Hordeum vulgare LOC123406314 (Glyceraldehyde-3-phosphate dehydrogenase)

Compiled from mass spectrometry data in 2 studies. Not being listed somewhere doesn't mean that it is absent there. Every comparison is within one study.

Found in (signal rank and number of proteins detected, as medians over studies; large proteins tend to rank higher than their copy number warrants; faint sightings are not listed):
root tip	rank 20 of 3900 (1 study)
fermented brewer's spent grain (Rhizopus arrhizus with Hordeum vulgare)	rank 140 of 240 (1 study)

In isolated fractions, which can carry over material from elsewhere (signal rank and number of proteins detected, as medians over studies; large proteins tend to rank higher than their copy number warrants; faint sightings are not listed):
root tip, chromosome-depleted fraction	rank 31 of 4200 (1 study)
root tip, chromosomes	rank 58 of 3400 (1 study)